Saccharomyces cerevisiae RBA50 – RNA polymerase II-associated protein RBA50 [Q04418]

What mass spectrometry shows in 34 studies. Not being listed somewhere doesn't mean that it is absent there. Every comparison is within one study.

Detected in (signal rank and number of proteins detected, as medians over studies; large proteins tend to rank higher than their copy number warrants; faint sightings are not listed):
* cultured cells | rank 2100 of 3800 (29 studies, middle half 1500 to 2500)

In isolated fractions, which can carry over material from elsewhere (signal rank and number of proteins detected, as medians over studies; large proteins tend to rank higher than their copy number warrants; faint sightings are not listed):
* cultured cells, nucleus | rank 920 of 3300 (1 study)

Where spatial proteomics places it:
* cytosol | yeast cells

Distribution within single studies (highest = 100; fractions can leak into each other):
* fractions of cultured cells: cytosol 100, 6,000 g pellet 30, 1,000 g pellet 28, 12,000 g pellet 26, down to 3,000 g pellet 19

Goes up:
* Saccharomyces cerevisiae cells | 2 h recovery vs YPE growth, wild type | 1.6-fold (n=3)

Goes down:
* wild-type Saccharomyces cerevisiae cells grown in SCD medium | tunicamycin (4 h) vs untreated | 2.6-fold (n=4)
* wild-type Saccharomyces cerevisiae cells grown in SCD medium | rpn4 deletion vs wild type, both untreated | 1.6-fold (n=4)
* wild-type Saccharomyces cerevisiae cells grown in SCD medium | tunicamycin (4 h) vs untreated, in rpn4 deletion cells | 1.8-fold (n=4)
* soluble fraction of Saccharomyces cerevisiae cultures | 46 °C for 30 min vs 25 °C | quantified only in 25 °C (n=3)
* Saccharomyces cerevisiae cells | ethanol vs glucose as carbon source, wild type | quantified only in WT glucose (n=4)

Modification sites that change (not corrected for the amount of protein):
* S80 phosphorylation (Q04418): Saccharomyces cerevisiae wild-type cells grown in synthetic dextrose complete medium | nitrogen starvation vs exponential growth, wild type | 3.4-fold higher (n=6)